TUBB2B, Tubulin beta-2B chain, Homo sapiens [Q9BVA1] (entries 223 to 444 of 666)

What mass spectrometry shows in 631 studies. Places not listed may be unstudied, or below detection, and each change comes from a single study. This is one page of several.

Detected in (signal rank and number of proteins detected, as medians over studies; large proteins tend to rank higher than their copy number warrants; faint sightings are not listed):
• 293T cells  #1100 of 5400 (2 studies, 200 to 1900)
• MEL202 R625G-DEG cells  #1300 of 7900 (1 study)
• Ewing sarcoma cells  #1300 of 7300 (1 study)
• BEAS-2B cells  #1100 of 5200 (2 studies, 440 to 1700)
• aortic valve  #920 of 3800 (1 study)
• trigeminal ganglion  #710 of 2300 (1 study)
• MIA PaCa-2 cells  #840 of 3200 (9 studies, middle half 160 to 1800)
• iPSC-derived podocytes  #900 of 3400 (1 study)
• Caco-2 cells (Homo sapiens with Severe acute respiratory syndrome coronavirus 2)  #1200 of 6100 (2 studies, 980 to 1500)
• CHLA-266 cells  #820 of 2700 (1 study)
• liver sinusoidal endothelial cells  #1300 of 6800 (1 study)
• A549 cells  #1400 of 7400 (10 studies, middle half 530 to 4400)
• skeletal muscle fibers  #810 of 2400 (3 studies, 480 to 1700)
• K562 cells  #1200 of 5600 (10 studies, middle half 480 to 2600)
• MKL-1 cells (Homo sapiens with Merkel cell polyomavirus)  #1000 of 3900 (1 study)
• tumor-associated macrophages  #1200 of 4700 (2 studies, 1100 to 1200)
• 3D intestinal model  #550 of 1100 (1 study)
• OVCAR-3 cells  #1300 of 6000 (2 studies, 110 to 2600)
• LN-229 cells  #770 of 2000 (2 studies, 420 to 1100)
• granulosa cells  #1200 of 4600 (3 studies, 69 to 1600)
• bone marrow stromal stem cells  #1100 of 3700 (1 study)
• PC-3 cells  #1400 of 6300 (4 studies, 260 to 2100)
• SU.86.86 cells  #1600 of 7900 (1 study)
• HCT-15 cells  #1300 of 5400 (1 study)
• colon organoids  #1600 of 7500 (1 study)
• hepatocyte-like cells  #1100 of 3300 (1 study)
• sperm  #1100 of 3300 (4 studies, 41 to 4100)
• HPNE cells  #1300 of 4900 (1 study)
• 451Lu cells  #1200 of 4000 (1 study)
• skeletal muscle  #830 of 1900 (6 studies, 300 to 1300)
• intracellular in epithelial cells (Pseudomonas aeruginosa with Homo sapiens)  #1300 of 4200 (1 study)
• T24 cells  #1000 of 2700 (2 studies, 210 to 1800)
• choroid plexus organoids  #1600 of 6300 (1 study)
• renal proximal tubular epithelial cells (Homo sapiens with BK polyomavirus)  #1700 of 7500 (1 study)
• renal proximal tubular epithelial cells  #1700 of 7500 (1 study)
• iPSC-derived neuronal cells  #1700 of 7600 (1 study)
• RPE1 cells  #1100 of 3000 (3 studies, 44 to 1600)
• astrocytes  #1300 of 4000 (3 studies, 210 to 2400)
• MCF-7 cells  #1400 of 4600 (11 studies, middle half 490 to 3200)
• honeycomb cyst airway  #1300 of 3500 (1 study)
• 22Rv1 cells  #1300 of 3900 (4 studies, 82 to 1700)
• H460 cells  #1200 of 3000 (1 study)
• cartilage chondrocytes  #1200 of 3100 (1 study)
• 293T cells (Homo sapiens with Severe acute respiratory syndrome coronavirus 2)  #1900 of 7600 (1 study)
• WM-266-4 cells  #1100 of 2500 (1 study)
• RPTEC/TERT1 cells  #1300 of 3300 (2 studies, 160 to 2400)
• fibroblastic foci  #1100 of 2700 (1 study)
• CHP-212 cells  #990 of 1900 (1 study)
• ovarian tumor  #1900 of 6800 (2 studies, 1600 to 2100)
• small airway  #1200 of 2600 (1 study)
• lung tumor  #1400 of 3500 (3 studies, 370 to 1400)
• N/TERT keratinocytes  #1600 of 4700 (1 study)
• naive pluripotent stem cells  #1500 of 4300 (1 study)
• HK-2 cells (Homo sapiens with Severe acute respiratory syndrome coronavirus 2)  #1600 of 4300 (1 study)
• cultured cancer cells  #2200 of 8300 (1 study)
• liver  #1700 of 4900 (9 studies, middle half 750 to 2000)
• SaOS-2 cells  #1800 of 5400 (2 studies, 380 to 3200)
• BeWo b30 cells  #1500 of 4000 (1 study)
• HPAF-II cells  #1500 of 3800 (2 studies, 380 to 2700)
• AsPC-1 cells  #1400 of 3200 (2 studies, 290 to 2500)
• JeKo-1 cells  #1800 of 5500 (1 study)
• astrocytes (Homo sapiens with Severe acute respiratory syndrome coronavirus 2)  #1900 of 5600 (1 study)
• CuFi-5 cells  #1600 of 3700 (1 study)
• QBI-293 cells  #2100 of 7000 (1 study)
• HSMM-C3 cells  #1700 of 4100 (1 study)
• RH36 cells  #1700 of 4300 (1 study)
• kidney cortex  #1800 of 4600 (2 studies, 1600 to 2000)
• PNT1A cells  #1900 of 5300 (1 study)
• SCC61 cells  #1500 of 3300 (1 study)
• A1847 cells  #1800 of 4400 (1 study)
• right atrium  #2000 of 5200 (2 studies, 540 to 3400)
• melanoma  #1900 of 4800 (1 study)
• SK-MEL-147 cells  #2500 of 8000 (1 study)
• left ventricle  #1900 of 4700 (4 studies, 560 to 3400)
• colorectal tumor  #1800 of 4000 (1 study)
• urothelial cells (Homo sapiens with BK polyomavirus)  #2400 of 7500 (1 study)
• urothelial cells  #2500 of 7500 (1 study)
• dermal fibroblasts  #2400 of 7100 (2 studies, 2100 to 2700)
• RD cells (Homo sapiens with Enterovirus A71)  #1500 of 2600 (1 study)
• Tig120 fibroblasts  #1700 of 3500 (1 study)
• bone marrow mesenchymal stem cells  #1800 of 4000 (1 study)
• Patu-T cells  #1500 of 2800 (1 study)
• iris  #1600 of 2800 (1 study)
• rectal cancer  #1900 of 4000 (1 study)
• astrocytes (Homo sapiens with Human immunodeficiency virus 1 with Severe acute respiratory syndrome coronavirus 2)  #2300 of 5600 (1 study)
• myoblasts  #1400 of 2000 (1 study)
• OCI-AML5 cells  #2400 of 5900 (1 study)
• foreskin fibroblasts  #2200 of 5100 (2 studies, 340 to 4100)
• aortic smooth muscle cells  #2300 of 5300 (1 study)
• skeletal muscle myotubes  #1900 of 3600 (1 study)
• NCI-H1975 cells  #2800 of 7900 (1 study)
• prostate cancer cells  #2900 of 8400 (2 studies, 1700 to 4100)
• MelJuso cells  #1900 of 3400 (1 study)
• SW620 cells  #2900 of 7900 (1 study)
• Kasumi-1 cells  #2500 of 5900 (1 study)
• germinal vesicle oocytes  #2500 of 6000 (1 study)
• SD-1 cells  #2500 of 5700 (1 study)
• brain microvascular endothelial cells  #2300 of 4900 (3 studies, 54 to 3200)
• blood  #1900 of 3400 (1 study)
• BLM cells  #2900 of 7700 (1 study)
• MV4-11 cells  #2700 of 6700 (2 studies, 2100 to 3400)
• A549 cells (Homo sapiens with Simian adenovirus Y25 with Severe acute respiratory syndrome coronavirus 2)  #2700 of 6400 (1 study)
• AC16 cells  #2700 of 6500 (2 studies, 1000 to 4400)
• RS4;11 cells  #2600 of 5800 (1 study)
• LX-2 cells  #2900 of 7300 (2 studies, 850 to 5000)
• placenta barrier model  #2900 of 7000 (1 study)
• heart left ventricle  #2900 of 6800 (2 studies, 580 to 5200)
• UT-7 cells  #2700 of 5900 (1 study)
• A375 cells  #2600 of 5300 (4 studies, 350 to 4700)
• lung  #2100 of 3400 (3 studies, 88 to 4300)
• spleen  #2100 of 3200 (1 study)
• LS180 cells  #3800 of 11000 (1 study)
• Huh7 cells (Homo sapiens with Severe acute respiratory syndrome coronavirus 2)  #3200 of 7600 (1 study)
• A673 cells  #2900 of 5900 (2 studies, 1500 to 4200)
• acute myeloid leukemia cells  #2500 of 4300 (1 study)
• MOLM-13 cells  #2900 of 5800 (1 study)
• Calu-3 cells  #3200 of 7400 (1 study)
• MM.1S cells  #2900 of 5600 (6 studies, 140 to 5700)
• EOL-1 cells  #3000 of 5900 (1 study)
• 2-cell embryo  #3000 of 6100 (1 study)
• Calu-3 cells (Homo sapiens with Severe acute respiratory syndrome coronavirus 2)  #3300 of 7400 (1 study)
• MM6 cells  #3000 of 5900 (1 study)
• JSQ-3 cells  #2200 of 3300 (1 study)
• KG-1 cells  #3100 of 6000 (1 study)
• bile duct  #2700 of 4600 (1 study)
• stem cell-derived cerebral organoids  #3000 of 5600 (1 study)
• U-937 cells  #3100 of 6100 (2 studies, 3000 to 3200)
• U1 cells (Homo sapiens with Human immunodeficiency virus 1)  #3200 of 6400 (1 study)
• LP-1 cells  #3600 of 8100 (1 study)
• SIG-M5 cells  #3100 of 5800 (1 study)
• KG-1a cells  #3100 of 6000 (1 study)
• NB4 cells  #3100 of 6000 (1 study)
• kidney tubules  #2900 of 5000 (1 study)
• T cells  #2500 of 3700 (1 study)
• monocyte-derived mature dendritic cells (Homo sapiens with Human alphaherpesvirus 1)  #2600 of 3900 (1 study)
• Ewing sarcoma xenograft tumors (Homo sapiens with Mus musculus)  #3100 of 5600 (1 study)
• OCI-AML3 cells  #3300 of 6000 (1 study)
• SKM-1 cells  #3300 of 6000 (1 study)
• mature monocyte-derived dendritic cells (Homo sapiens with human herpesvirus 2)  #2600 of 3800 (1 study)
• OCI-AML2 cells  #3300 of 6100 (1 study)
• mature monocyte-derived dendritic cells (Homo sapiens with human herpesvirus 1)  #2600 of 3800 (1 study)
• CD8+ CAR-T cells  #3400 of 6400 (1 study)
• memory T cells  #3200 of 5500 (1 study)
• colorectal cancer organoids  #3400 of 6200 (1 study)
• THP-1 macrophages  #3000 of 4800 (1 study)
• OPM-2 cells  #3900 of 8100 (1 study)
• ME-1 cells  #3400 of 5800 (1 study)
• HEL92.1.7 cells  #3400 of 5800 (1 study)
• PLB-985 cells  #3400 of 5900 (1 study)
• PL-21 cells  #3400 of 5700 (1 study)
• ML-2 cells  #3400 of 5800 (1 study)
• Mono-Mac-6 cells  #3500 of 6000 (1 study)
• NCI-H2030 cells  #4000 of 7900 (1 study)
• cardiac organoids  #3700 of 6600 (1 study)
• luminal progenitor cells  #3500 of 5800 (1 study)
• A431 cells  #4200 of 7900 (1 study)
• DU145 cells  #3700 of 6000 (1 study)
• HL-60 cells  #3700 of 5700 (1 study)
• Huh7 cells (Homo sapiens with SARS coronavirus)  #3900 of 6500 (1 study)
• SK-MEL-28 cells  #5300 of 11000 (1 study)
• SK-MEL-2 cells  #4800 of 8000 (1 study)
• exocrine pancreas  #4600 of 6700 (1 study)
• LPS141 cells  #4600 of 6600 (1 study)
• microglia  #4800 of 7200 (1 study)
• leukemic stem/progenitor cells  #5100 of 7800 (1 study)
• cholangiocytes  #5000 of 7500 (1 study)
• mobilized peripheral blood CD34+ cells  #5400 of 8300 (1 study)
• LNCaP cells  #5100 of 7400 (2 studies, 4100 to 6200)
• PSN1 cells  #5800 of 8900 (1 study)
• MDA-MB-468 cells  #6600 of 11000 (1 study)
• 1321N1 cells  #6900 of 11000 (1 study)

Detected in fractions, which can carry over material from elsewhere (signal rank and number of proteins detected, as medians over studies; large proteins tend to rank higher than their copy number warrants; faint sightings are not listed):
• fetal cortex cerebroids, soluble ECM fraction  #1 of 2800 (1 study)
• fetal cortex cerebroids, cellular CHAPS-soluble fraction  #2 of 2700 (1 study)
• fetal cortex cerebroids, insoluble extracellular matrix fraction  #2 of 2500 (1 study)
• spinal cord, synaptoneurosomes  #6 of 5500 (1 study)
• NBL-S cells, plasma membrane  #6 of 4800 (1 study)
• NB-EBC1 cells, plasma membrane  #8 of 5000 (1 study)
• cerebral cortex, microvessels  #9 of 6100 (1 study)
• SH-SY5Y cells, plasma membrane  #8 of 4600 (1 study)
• iPSC-derived motor neurons, synaptosomes  #8 of 3300 (1 study)
• NLF cells, plasma membrane  #10 of 4300 (1 study)
• NGP cells, plasma membrane  #13 of 5500 (1 study)
• IMR-5 cells, plasma membrane  #12 of 4500 (1 study)
• frontal cortex, extracellular matrix  #6 of 900 (1 study)
• SK-N-BE(2)-C cells, plasma membrane  #20 of 4900 (1 study)
• iPSC-derived astrocytes, extracellular vesicles (Homo sapiens with JC polyomavirus)  #20 of 3600 (1 study)
• middle frontal gyrus, membranes  #14 of 1700 (1 study)
• iPSC-derived astrocytes, extracellular vesicles  #21 of 3600 (1 study)
• Expi293F cells, extracellular vesicles  #24 of 2900 (1 study)
• 16HBE14o- cells, microvesicles  #28 of 3800 (1 study)
• subventricular zone, extracellular matrix  #12 of 700 (1 study)
• Kelly cells, plasma membrane  #28 of 3400 (1 study)
• retina, extracellular vesicles  #18 of 1300 (1 study)
• 16HBE14o- cells, microvesicles (Homo sapiens with Mycobacteroides abscessus)  #35 of 4500 (1 study)
• neuroblastoma xenograft, plasma membrane  #35 of 4300 (1 study)
• cerebral cortex, insoluble fraction  #20 of 1200 (1 study)
• spinal cord, insoluble fraction  #16 of 690 (1 study)
• H69AR cells, membranes  #18 of 830 (1 study)
• caudate nucleus, extracellular vesicles  #21 of 840 (1 study)
• SH-SY5Y cells, cell surface  #41 of 2300 (1 study)
• rhabdomyosarcoma cells, membranes  #73 of 4500 (1 study)
• SK-N-AS cells, plasma membrane  #73 of 4400 (1 study)
• HEK293T cells, microsomes  #110 of 6400 (1 study)
• MM.1S cells, cell surface  #74 of 2900 (1 study)
• AMO-1 cells, cell surface  #84 of 3400 (1 study)
• substantia nigra, neuromelanin granules  #67 of 1800 (1 study)
• U2OS cells, microtubule-enriched residue  #89 of 2800 (1 study)
• naive pluripotent stem cells, chromatin  #130 of 5600 (1 study)
• tumoroids, culture medium  #48 of 760 (1 study)
• HEK293F cells, cytoplasm  #140 of 5700 (1 study)
• MRC-5 cells, membranes  #86 of 1800 (2 studies, 40 to 130)
• vascular smooth muscle cells, extracellular vesicles  #130 of 3900 (1 study)
• induced pluripotent stem cells, culture medium  #86 of 1600 (1 study)
• HEK293 cells, cytosol  #130 of 3500 (1 study)
• myoblasts, membranes  #130 of 3000 (1 study)
• Caco-2 cells, culture medium  #120 of 2000 (1 study)
• EBV B lymphoblastoid cells, cell surface  #150 of 2700 (1 study)
• breast adipose tissue, extracellular vesicles  #150 of 2300 (1 study)
• HEK293T cells, FUS droplets  #160 of 2400 (1 study)
• HEK293F cells, cytosol  #180 of 2900 (1 study)
• HAP1 cells, mitochondria  #180 of 2700 (1 study)
• HEK293 cells, polysome fractions 9-10  #190 of 2900 (1 study)